**Casein kinase II subunit alpha (Csnk2a1) in Rattus norvegicus**

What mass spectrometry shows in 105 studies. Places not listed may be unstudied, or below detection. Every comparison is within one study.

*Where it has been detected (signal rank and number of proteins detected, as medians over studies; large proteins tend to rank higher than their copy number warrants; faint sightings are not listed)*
INS-1 cells [#310 of 5000 (1 study)]
INS-1E cells [#390 of 6300 (2 studies, 340 to 440)]
astrocytes [#320 of 3700 (1 study)]
primary hepatocytes [#280 of 2200 (1 study)]
thymus [#480 of 3800 (1 study)]
cerebellum molecular layer [#580 of 5100 (1 study)]
heart primordium [#720 of 7200 (1 study)]
cultured neuronal cells [#690 of 6300 (1 study)]
visual cortex [#400 of 1900 (1 study)]
cerebellar white matter [#650 of 4900 (1 study)]
medial amygdala [#660 of 4500 (1 study)]
right atrium [#750 of 5700 (1 study)]
left atrium [#790 of 5600 (1 study)]
RCS cells [#620 of 3400 (1 study)]
spinal dorsal horn [#440 of 1700 (1 study)]
primitive heart tube [#910 of 7100 (1 study)]
R28 cells [#700 of 4200 (1 study)]
left ventricle [#800 of 5400 (1 study)]
INS-1 832/13 cells [#670 of 3200 (1 study)]
cortical neurons [#680 of 3300 (2 studies, 420 to 940)]
right ventricle [#890 of 5300 (1 study)]
neocortex [#700 of 3300 (1 study)]
frontal cortex [#940 of 5800 (2 studies, 720 to 1200)]
glomerulus [#1000 of 6200 (1 study)]
nucleus accumbens [#1000 of 5900 (2 studies, 660 to 1300)]
C6 cells [#510 of 1300 (1 study)]
brain [#790 of 3200 (9 studies, middle half 600 to 1000)]
ovary [#720 of 2400 (1 study)]
cardiomyocyte-neuron co-culture [#750 of 2500 (1 study)]
neurointermediate lobe of pituitary [#1300 of 7400 (2 studies, 1100 to 1400)]
hippocampus [#1000 of 4400 (9 studies, middle half 720 to 1300)]
retina [#420 of 690 (1 study)]
biotube graft [#640 of 1600 (1 study)]
cardiac fibroblasts [#860 of 2800 (1 study)]
oligodendrocyte precursor cells [#970 of 3400 (1 study)]
spinal cord [#1400 of 5500 (4 studies, 1000 to 1800)]
lateral septum [#1200 of 3800 (1 study)]
NR8383 cells [#1200 of 3700 (2 studies, 740 to 1600)]
PC12 cells [#1200 of 3600 (3 studies, 360 to 1200)]
heart ventricle [#900 of 2100 (1 study)]
prostate [#1200 of 3900 (1 study)]
cardiomyocytes [#1200 of 3500 (4 studies, 700 to 2100)]
spleen [#1100 of 2600 (1 study)]
cerebral cortex [#1300 of 3900 (1 study)]
NR8383 macrophages [#770 of 1300 (1 study)]
heart [#1400 of 4100 (10 studies, middle half 1200 to 1700)]
liver [#1300 of 3500 (9 studies, middle half 1300 to 1400)]
kidney tubules [#1700 of 5900 (1 study)]
bone marrow mesenchymal stromal cells [#1900 of 7300 (1 study)]
plantaris muscle [#780 of 1100 (1 study)]
kidney [#1500 of 4000 (6 studies, 1000 to 2200)]
heart left ventricle [#1400 of 3300 (3 studies, 1200 to 2200)]
atrial cardiomyocytes [#1700 of 4400 (1 study)]
medial prefrontal cortex [#1700 of 4500 (1 study)]
colon [#1200 of 1800 (1 study)]
lung [#2000 of 5100 (3 studies, 1200 to 2100)]
skeletal muscle [#1500 of 2600 (2 studies, 970 to 1900)]
testis [#1600 of 3000 (4 studies, 1300 to 2400)]
urine [#1300 of 1900 (1 study)]
submandibular gland [#2100 of 4700 (1 study)]
cochlea [#1400 of 2000 (1 study)]
trigeminal ganglion [#2300 of 4800 (1 study)]
Sertoli cells [#2300 of 4400 (1 study)]
spermatocytes [#2300 of 4300 (1 study)]
spermatids [#2300 of 4200 (1 study)]

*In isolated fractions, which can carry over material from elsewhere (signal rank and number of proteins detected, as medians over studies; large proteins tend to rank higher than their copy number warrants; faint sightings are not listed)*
INS-1E cells, nucleus [#310 of 9300 (1 study)]
INS-1E cells, cytoplasm [#380 of 6800 (1 study)]
INS-1E cells, membranes [#470 of 9300 (1 study)]
prefrontal cortex, cytosol [#180 of 1200 (2 studies)]
prefrontal cortex, synaptosol [#160 of 850 (1 study)]
prefrontal cortex, non-synaptic mitochondria [#190 of 960 (1 study)]
cultured neurons, membranes [#350 of 2300 (1 study)]
brain, synaptic vesicles [#400 of 2300 (2 studies, 240 to 560)]
PC12 cells, culture medium [#410 of 1900 (1 study)]
hippocampus, synaptoneurosomes [#590 of 3800 (1 study)]
spermatids, manchette [#430 of 1700 (1 study)]
prefrontal cortex, synaptosomes [#470 of 1800 (1 study)]
NCI-H358 cells in decellularized lung scaffold, extracellular matrix extract (Homo sapiens with Rattus norvegicus) [#630 of 3000 (1 study)]
frontal cortex, synaptosomes [#1300 of 6700 (1 study)]

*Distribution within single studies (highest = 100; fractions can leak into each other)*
brain 100, skeletal muscle 39, spleen 37, kidney 34, down to heart 23
fractions of INS-1E cells: nucleus 100, cytoplasm 60, whole 38, membranes 36

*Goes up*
7-day myotubes vs undifferentiated myoblasts [membrane-enriched fraction of rat L6 myoblast cell line differentiated into myotubes]: 1.7-fold (n=3)

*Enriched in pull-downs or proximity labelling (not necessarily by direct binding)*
AKAP2 immunoprecipitation vs control IgG [anti-AKAP2 immunoprecipitations from primary rat cardiac fibroblasts]: quantified only in AKAP2 IP (n=3)
PDE3A1-mCherry pull-down vs mCherry alone [RFP-Trap pull-downs from neonatal rat ventricular myocytes]: 2.8-fold (n=3)

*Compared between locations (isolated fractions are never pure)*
synaptic vesicle fraction vs synaptosome fraction [Rattus norvegicus brain]: 2-fold lower (n=3)
brain vs liver [Rattus norvegicus]: 2.5-fold higher (n=3)
defect callus with scaffold vs contralateral bone, diabetic rats, 21 days [femoral bone tissue of rats]: 1.3-fold lower (n=4)
nucleus vs total lysate [Rattus norvegicus INS-1E cells]: 2.4-fold higher (n=3)
tubules vs glomeruli, after ex vivo perifusion [Rattus norvegicus]: 2.1-fold lower (n=3)
liver vs brain [Rattus norvegicus]: 3.7-fold lower (n=8, technical repeats)